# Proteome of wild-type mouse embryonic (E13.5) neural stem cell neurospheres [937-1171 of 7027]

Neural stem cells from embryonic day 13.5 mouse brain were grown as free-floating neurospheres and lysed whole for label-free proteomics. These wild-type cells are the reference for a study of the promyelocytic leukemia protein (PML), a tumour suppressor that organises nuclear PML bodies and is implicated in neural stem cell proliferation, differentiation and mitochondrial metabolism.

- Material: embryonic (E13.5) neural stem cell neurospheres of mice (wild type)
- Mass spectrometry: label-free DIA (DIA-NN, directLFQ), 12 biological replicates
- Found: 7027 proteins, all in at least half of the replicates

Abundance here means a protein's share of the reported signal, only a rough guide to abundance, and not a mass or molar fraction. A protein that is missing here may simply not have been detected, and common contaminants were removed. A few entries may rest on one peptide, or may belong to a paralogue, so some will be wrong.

| gene name | name | amount (%) |
| --- | --- | --- |
| Psmb7 | Proteasome subunit beta type-7 | 0.02 |
| Nup85 | Nuclear pore complex protein Nup85 | 0.02 |
| Hepacam | Hepatic and glial cell adhesion molecule | 0.02 |
| Xpo5 | Exportin-5 | 0.02 |
| Rpl9 | Large ribosomal subunit protein uL6 | 0.02 |
| Dst | Dystonin | 0.02 |
| Clasp1 | CLIP-associating protein 1 | 0.02 |
| Ubxn7 | UBX domain-containing protein 7 | 0.02 |
| Gnas | Guanine nucleotide-binding protein G(s) subunit alpha isoforms XLas | 0.02 |
| Polr2a | DNA-directed RNA polymerase II subunit RPB1 | 0.02 |
| Prrc2c | Protein PRRC2C | 0.02 |
| Dnpep | Aspartyl aminopeptidase | 0.02 |
| Sugt1 | Protein SGT1 homolog | 0.02 |
| Stt3b | Dolichyl-diphosphooligosaccharide--protein glycosyltransferase subunit STT3B | 0.019 |
| Aldh1l2 | Mitochondrial 10-formyltetrahydrofolate dehydrogenase | 0.019 |
| Add1 | Alpha-adducin | 0.019 |
| Sdhc | Succinate dehydrogenase cytochrome b560 subunit, mitochondrial | 0.019 |
| Gapvd1 | GTPase-activating protein and VPS9 domain-containing protein 1 | 0.019 |
| Vwa8 | von Willebrand factor A domain-containing protein 8 | 0.019 |
| Srp68 | Signal recognition particle subunit SRP68 | 0.019 |
| Ap1m1 | AP-1 complex subunit mu-1 | 0.019 |
| Ndufa9 | NADH dehydrogenase [ubiquinone] 1 alpha subcomplex subunit 9, mitochondrial | 0.019 |
| Agrn | Agrin | 0.019 |
| Ca2 | Carbonic anhydrase 2 | 0.019 |
| Hsd17b10 | 3-hydroxyacyl-CoA dehydrogenase type-2 | 0.019 |
| Atp6v0a1 | V-type proton ATPase 116 kDa subunit a 1 | 0.019 |
| Eif5 | Eukaryotic translation initiation factor 5 | 0.019 |
| Cdc37 | Hsp90 co-chaperone Cdc37 | 0.019 |
| Surf4 | Surfeit locus protein 4 | 0.019 |
| Tomm34 | Mitochondrial import receptor subunit TOM34 | 0.019 |
| G3bp2 | Ras GTPase-activating protein-binding protein 2 | 0.019 |
| Gps1 | COP9 signalosome complex subunit 1 | 0.019 |
| Ndufa7 | NADH dehydrogenase [ubiquinone] 1 alpha subcomplex subunit 7 | 0.019 |
| Nipsnap2 | Protein NipSnap homolog 2 | 0.019 |
| Gpd1 | Glycerol-3-phosphate dehydrogenase [NAD(+)], cytoplasmic | 0.019 |
| Cmpk1 | UMP-CMP kinase | 0.019 |
| Nras/Kras | GTPase NRas | 0.019 |
| Arhgap35 | Rho GTPase-activating protein 35 | 0.019 |
| Usp47 | Ubiquitin carboxyl-terminal hydrolase 47 | 0.019 |
| Smarcc2 | SWI/SNF complex subunit SMARCC2 | 0.019 |
| Lrrc47 | Leucine-rich repeat-containing protein 47 | 0.019 |
| Adprh | ADP-ribosylhydrolase ARH1 | 0.019 |
| Anxa2 | Annexin A2 | 0.019 |
| Copg2 | Coatomer subunit gamma-2 | 0.019 |
| Anp32b | Acidic leucine-rich nuclear phosphoprotein 32 family member B | 0.019 |
| Septin5 | Septin-5 | 0.019 |
| Klc1 | Kinesin light chain 1 | 0.019 |
| Itsn1 | Intersectin-1 | 0.019 |
| Nt5dc2 | 5'-nucleotidase domain containing 2 | 0.019 |
| Dhx30 | ATP-dependent RNA helicase DHX30 | 0.018 |
| Adss2 | Adenylosuccinate synthetase isozyme 2 | 0.018 |
| Bzw2 | eIF5-mimic protein 1 | 0.018 |
| Usp24 | Ubiquitin carboxyl-terminal hydrolase 24 | 0.018 |
| Ube2o | (E3-independent) E2 ubiquitin-conjugating enzyme UBE2O | 0.018 |
| Supt5h | Transcription elongation factor SPT5 | 0.018 |
| Rpl8 | Large ribosomal subunit protein uL2 | 0.018 |
| Gspt2/Gspt1 | Eukaryotic peptide chain release factor GTP-binding subunit ERF3B | 0.018 |
| Xrn2 | 5'-3' exoribonuclease 2 | 0.018 |
| Ehd1 | EH domain-containing protein 1 | 0.018 |
| Smu1 | WD40 repeat-containing protein SMU1 | 0.018 |
| Itpr2 | Inositol 1,4,5-trisphosphate-gated calcium channel ITPR2 | 0.018 |
| Fam98b | Protein FAM98B | 0.018 |
| Ttll12 | Tubulin--tyrosine ligase-like protein 12 | 0.018 |
| Cbr3 | Carbonyl reductase [NADPH] 3 | 0.018 |
| Sf3a3 | Splicing factor 3A subunit 3 | 0.018 |
| Eci2 | Enoyl-CoA delta isomerase 2 | 0.018 |
| Ndufa8 | NADH dehydrogenase [ubiquinone] 1 alpha subcomplex subunit 8 | 0.018 |
| Atp5if1 | ATPase inhibitor, mitochondrial | 0.018 |
| Zfr | Zinc finger RNA-binding protein | 0.018 |
| Ppp1r7 | Protein phosphatase 1 regulatory subunit 7 | 0.018 |
| Trip12 | E3 ubiquitin-protein ligase TRIP12 | 0.018 |
| Gpm6a | Neuronal membrane glycoprotein M6-a | 0.018 |
| Rsl1d1 | Ribosomal L1 domain-containing protein 1 | 0.018 |
| Arhgef7 | Rho guanine nucleotide exchange factor 7 | 0.018 |
| Snrpa1 | U2 small nuclear ribonucleoprotein A' | 0.018 |
| Hibch | 3-hydroxyisobutyryl-CoA hydrolase, mitochondrial | 0.018 |
| Cdk1 | Cyclin-dependent kinase 1 | 0.018 |
| Oga | Protein O-GlcNAcase | 0.018 |
| Ube3a | Ubiquitin-protein ligase E3A | 0.018 |
| P4ha1 | Prolyl 4-hydroxylase subunit alpha-1 | 0.018 |
| Fxr1 | RNA-binding protein FXR1 | 0.018 |
| Cul5 | Cullin-5 | 0.018 |
| Otub1 | Ubiquitin thioesterase OTUB1 | 0.018 |
| Rab5c | Ras-related protein Rab-5C | 0.018 |
| Agps | Alkyldihydroxyacetonephosphate synthase, peroxisomal | 0.018 |
| Ddx42 | ATP-dependent RNA helicase DDX42 | 0.018 |
| Plec | Plectin | 0.018 |
| Banf1 | Barrier-to-autointegration factor | 0.018 |
| Npc2 | NPC intracellular cholesterol transporter 2 | 0.018 |
| Acsf2 | Medium-chain acyl-CoA ligase ACSF2, mitochondrial | 0.018 |
| Gmfb | Glia maturation factor beta | 0.018 |
| Pbrm1 | Protein polybromo-1 | 0.018 |
| Ech1 | Delta(3,5)-Delta(2,4)-dienoyl-CoA isomerase, mitochondrial | 0.018 |
| Actl6a | Actin-like protein 6A | 0.017 |
| Ap3d1 | AP-3 complex subunit delta-1 | 0.017 |
| Ptpn11 | Tyrosine-protein phosphatase non-receptor type 11 | 0.017 |
| Aldh5a1 | Succinate-semialdehyde dehydrogenase, mitochondrial | 0.017 |
| Pck2 | Phosphoenolpyruvate carboxykinase [GTP], mitochondrial | 0.017 |
| Glyr1 | Cytokine-like nuclear factor N-PAC | 0.017 |
| Itgb8 | Integrin beta-8 | 0.017 |
| Mvd | Diphosphomevalonate decarboxylase | 0.017 |
| Pdhx | Pyruvate dehydrogenase protein X component, mitochondrial | 0.017 |
| Clic1 | Chloride intracellular channel protein 1 | 0.017 |
| Dpp3 | Dipeptidyl peptidase 3 | 0.017 |
| Dync1li2 | Cytoplasmic dynein 1 light intermediate chain 2 | 0.017 |
| Ctnnb1 | Catenin beta-1 | 0.017 |
| Atp4a/Atp1a3/Atp1a2/… | Potassium-transporting ATPase alpha chain 1 | 0.017 |
| Cyfip1 | Cytoplasmic FMR1-interacting protein 1 | 0.017 |
| Atrx | Transcriptional regulator ATRX | 0.017 |
| Tm9sf3 | Transmembrane 9 superfamily member 3 | 0.017 |
| Clip2 | CAP-Gly domain-containing linker protein 2 | 0.017 |
| Smarca4 | SWI/SNF-related matrix-associated actin-dependent regulator of chromatin subfamily A member 4 | 0.017 |
| Ndufs3 | NADH dehydrogenase [ubiquinone] iron-sulfur protein 3, mitochondrial | 0.017 |
| Snrnp70 | U1 small nuclear ribonucleoprotein 70 kDa | 0.017 |
| Xpot | Exportin-T | 0.017 |
| Fen1 | Flap endonuclease 1 | 0.017 |
| Prph/Vim | Peripherin | 0.017 |
| Ddx23 | Probable ATP-dependent RNA helicase DDX23 | 0.017 |
| Ykt6 | Synaptobrevin homolog YKT6 | 0.017 |
| Mapk8ip3 | C-Jun-amino-terminal kinase-interacting protein 3 | 0.017 |
| Mccc1 | Methylcrotonoyl-CoA carboxylase subunit alpha, mitochondrial | 0.017 |
| Phlpp1 | PH domain leucine-rich repeat-containing protein phosphatase 1 | 0.017 |
| Mmut | Methylmalonyl-CoA mutase, mitochondrial | 0.017 |
| Mtcl2 | Microtubule cross-linking factor 2 | 0.017 |
| Gnb4/Gnb1/Gnb2 | Guanine nucleotide-binding protein subunit beta-4 | 0.017 |
| Rufy3 | Protein RUFY3 | 0.017 |
| Csnk2a2 | Casein kinase II subunit alpha' | 0.017 |
| Sec23b | Protein transport protein Sec23B | 0.017 |
| Prmt5 | Protein arginine N-methyltransferase 5 | 0.017 |
| Cand2 | Cullin-associated NEDD8-dissociated protein 2 | 0.017 |
| Ppp6r3 | Serine/threonine-protein phosphatase 6 regulatory subunit 3 | 0.017 |
| Mtco2 | Cytochrome c oxidase subunit 2 | 0.017 |
| Ppa2 | Inorganic pyrophosphatase 2, mitochondrial | 0.017 |
| Rac3/Rac1/Rac2 | Ras-related C3 botulinum toxin substrate 3 | 0.017 |
| Rpl36a | Large ribosomal subunit protein eL42 | 0.017 |
| Rps29 | Small ribosomal subunit protein uS14 | 0.017 |
| Bdh1 | D-beta-hydroxybutyrate dehydrogenase, mitochondrial | 0.017 |
| Gnai1/Gnai2/Gnai3 | Guanine nucleotide-binding protein G(i) subunit alpha-1 | 0.017 |
| Fkbp2 | Peptidyl-prolyl cis-trans isomerase FKBP2 | 0.017 |
| Ybx1 | Y-box-binding protein 1 | 0.017 |
| Ndufaf2 | NADH dehydrogenase [ubiquinone] 1 alpha subcomplex assembly factor 2 | 0.017 |
| Rnps1 | RNA-binding protein with serine-rich domain 1 | 0.017 |
| Tjp2 | Tight junction protein 2 | 0.016 |
| Pds5a | Sister chromatid cohesion protein PDS5 homolog A | 0.016 |
| Mtor | Serine/threonine-protein kinase mTOR | 0.016 |
| Sec23ip | SEC23-interacting protein | 0.016 |
| Celf2 | CUGBP Elav-like family member 2 | 0.016 |
| Pitpna | Phosphatidylinositol transfer protein alpha isoform | 0.016 |
| Srsf6 | Serine/arginine-rich splicing factor 6 | 0.016 |
| Samm50 | Sorting and assembly machinery component 50 homolog | 0.016 |
| Ppme1 | Protein phosphatase methylesterase 1 | 0.016 |
| Fryl | FRY like transcription coactivator | 0.016 |
| Clpx | ATP-dependent clpX-like chaperone, mitochondrial | 0.016 |
| Uba6 | Ubiquitin-like modifier-activating enzyme 6 | 0.016 |
| Psmb5 | Proteasome subunit beta type-5 | 0.016 |
| Ugdh | UDP-glucose 6-dehydrogenase | 0.016 |
| Nxf1 | Nuclear RNA export factor 1 | 0.016 |
| Dnmt3a | DNA (cytosine-5)-methyltransferase 3A | 0.016 |
| Csnk2b | Casein kinase II subunit beta | 0.016 |
| Ca3 | Carbonic anhydrase 3 | 0.016 |
| Gtpbp4 | GTP-binding protein 4 | 0.016 |
| Fmnl2 | Formin-like protein 2 | 0.016 |
| Sec31a | Protein transport protein Sec31A | 0.016 |
| Ermp1 | Endoplasmic reticulum metallopeptidase 1 | 0.016 |
| Pmpca | Mitochondrial-processing peptidase subunit alpha | 0.016 |
| Tsfm | Elongation factor Ts, mitochondrial | 0.016 |
| Uchl1 | Ubiquitin carboxyl-terminal hydrolase isozyme L1 | 0.016 |
| Acsl3 | Fatty acid CoA ligase Acsl3 | 0.016 |
| Acadsb | Short/branched chain specific acyl-CoA dehydrogenase, mitochondrial | 0.016 |
| Rock2 | Rho-associated protein kinase 2 | 0.016 |
| Cryz | Quinone oxidoreductase | 0.016 |
| Syne2 | Nesprin-2 | 0.016 |
| Bax | Apoptosis regulator BAX | 0.016 |
| Hibadh | 3-hydroxyisobutyrate dehydrogenase, mitochondrial | 0.016 |
| Gns | N-acetylglucosamine-6-sulfatase | 0.016 |
| Gatd3 | Glutamine amidotransferase-like class 1 domain-containing protein 3, mitochondrial | 0.016 |
| Rbbp7 | Histone-binding protein RBBP7 | 0.016 |
| Gsto1 | Glutathione S-transferase omega-1 | 0.016 |
| Pdcd6ip | Programmed cell death 6-interacting protein | 0.016 |
| Ndufa4 | Cytochrome c oxidase subunit NDUFA4 | 0.016 |
| Msi2 | RNA-binding protein Musashi homolog 2 | 0.016 |
| Pnn | Pinin | 0.016 |
| Psmd5 | 26S proteasome non-ATPase regulatory subunit 5 | 0.016 |
| Rpl34 | Large ribosomal subunit protein eL34 | 0.016 |
| Ilk | Scaffold protein ILK | 0.016 |
| Tfam | Transcription factor A, mitochondrial | 0.016 |
| Erlin2 | Erlin-2 | 0.016 |
| Asah1 | Acid ceramidase | 0.016 |
| Ppp5c | Serine/threonine-protein phosphatase 5 | 0.016 |
| Cap2 | Adenylyl cyclase-associated protein 2 | 0.016 |
| Pbxip1 | Pre-B-cell leukemia transcription factor-interacting protein 1 | 0.016 |
| Agk | Acylglycerol kinase, mitochondrial | 0.016 |
| Lig1 | DNA ligase 1 | 0.016 |
| Cisd1 | CDGSH iron-sulfur domain-containing protein 1 | 0.015 |
| Pdxk | Pyridoxal kinase | 0.015 |
| U2surp | U2 snRNP-associated SURP motif-containing protein | 0.015 |
| Thoc2 | THO complex subunit 2 | 0.015 |
| Ctps1 | CTP synthase 1 | 0.015 |
| Crkl | Crk-like protein | 0.015 |
| Slc25a25 | Mitochondrial adenyl nucleotide antiporter SLC25A25 | 0.015 |
| Ranbp3 | Ran-binding protein 3 | 0.015 |
| Anapc1 | Anaphase-promoting complex subunit 1 | 0.015 |
| Pmpcb | Mitochondrial-processing peptidase subunit beta | 0.015 |
| Apool | MICOS complex subunit Mic27 | 0.015 |
| Cul2 | Cullin-2 | 0.015 |
| Pmvk | Phosphomevalonate kinase | 0.015 |
| Nudcd1 | NudC domain-containing protein 1 | 0.015 |
| Spag9 | C-Jun-amino-terminal kinase-interacting protein 4 | 0.015 |
| Myo1b | Unconventional myosin-Ib | 0.015 |
| Scfd1 | Sec1 family domain-containing protein 1 | 0.015 |
| Scarb2 | Lysosome membrane protein 2 | 0.015 |
| Dbt | Lipoamide acyltransferase component of branched-chain alpha-keto acid dehydrogenase complex, mitochondrial | 0.015 |
| Ppp2r5d | Serine/threonine-protein phosphatase 2A 56 kDa regulatory subunit | 0.015 |
| Bcas1 | Breast carcinoma-amplified sequence 1 homolog | 0.015 |
| Arf4 | ADP-ribosylation factor 4 | 0.015 |
| Kpna2 | Importin subunit alpha-1 | 0.015 |
| Bcap31 | B-cell receptor-associated protein 31 | 0.015 |
| Lyn | Tyrosine-protein kinase Lyn | 0.015 |
| Cops3 | COP9 signalosome complex subunit 3 | 0.015 |
| Adnp | Activity-dependent neuroprotector homeobox protein | 0.015 |
| Pdap1 | 28 kDa heat- and acid-stable phosphoprotein | 0.015 |
| Snx6 | Sorting nexin-6 | 0.015 |
| Cpt1a | Carnitine O-palmitoyltransferase 1, liver isoform | 0.015 |
| Snrpa | U1 small nuclear ribonucleoprotein A | 0.015 |
| Ndufb11 | NADH dehydrogenase [ubiquinone] 1 beta subcomplex subunit 11, mitochondrial | 0.015 |
| Gtf3c1 | General transcription factor 3C polypeptide 1 | 0.015 |
| Fkbp1a | Peptidyl-prolyl cis-trans isomerase FKBP1A | 0.015 |
| Pabpc4 | Polyadenylate-binding protein | 0.015 |
| Gpd1l | Glycerol-3-phosphate dehydrogenase 1-like protein | 0.015 |
| Rab35 | Ras-related protein Rab-35 | 0.015 |
| Nudt21 | Cleavage and polyadenylation specificity factor subunit 5 | 0.015 |
| Nup50 | Nuclear pore complex protein Nup50 | 0.015 |
| Hexa | Beta-hexosaminidase subunit alpha | 0.015 |
| Nit2 | Omega-amidase NIT2 | 0.015 |
| Xpo7 | Exportin-7 | 0.015 |